Enpp7 (Ectonucleotide pyrophosphatase/phosphodiesterase family member 7), Mus musculus [Q3TIW9]

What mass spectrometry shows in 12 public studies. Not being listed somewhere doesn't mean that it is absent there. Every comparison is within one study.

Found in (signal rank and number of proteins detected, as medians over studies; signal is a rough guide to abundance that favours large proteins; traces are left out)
  intestinal villus [#120 of 1000 (1 study)]
  feces (microbial community with Mus musculus) [#220 of 750 (1 study)]
  small intestine epithelium [#710 of 4900 (1 study)]
  small intestine [#1100 of 6900 (1 study)]
  jejunum [#1900 of 5500 (2 studies, 670 to 3100)]
  intestine [#3200 of 7800 (2 studies, 1900 to 4600)]
  ileum [#3600 of 6100 (1 study)]

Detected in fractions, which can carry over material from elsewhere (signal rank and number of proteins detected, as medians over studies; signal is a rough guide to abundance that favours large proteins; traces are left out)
  intestine, integral membranes [#220 of 1900 (1 study)]
  blood serum, HDL [#180 of 610 (1 study)]

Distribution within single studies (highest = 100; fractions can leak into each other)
  intestinal villus 100, intestinal crypt (Paneth cell-enriched) 21, intestinal smooth muscle 18

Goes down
  blood serum of adult male C57BL/6JCrl mice | adenine-induced chronic kidney disease vs control diet, both vehicle-treated | 1.7x (n=5)

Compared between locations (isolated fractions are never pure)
  laser-capture microdissected regions of mouse small intestine | crypt region (Paneth cell-enriched) vs villi | 4.8x lower (n=3)